**Mus musculus Smad6 Mothers against decapentaplegic homolog 6**

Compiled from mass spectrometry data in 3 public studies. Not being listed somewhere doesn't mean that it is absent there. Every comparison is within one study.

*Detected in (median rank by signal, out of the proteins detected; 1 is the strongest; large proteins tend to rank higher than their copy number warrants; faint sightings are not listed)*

glomeruli  rank 6200 of 9700 (1 study)

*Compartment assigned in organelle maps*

nucleus  liver

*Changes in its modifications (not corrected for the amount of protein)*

S148 phosphorylation (O35182): dexamethasone vs untreated, both insulin-stimulated, in mouse 3T3-L1 adipocytes differentiated in culture: 3.5x lower (n=4)
S148 phosphorylation (O35182): dexamethasone vs untreated, both unstimulated, in mouse 3T3-L1 adipocytes differentiated in culture: 2.9x lower (n=4)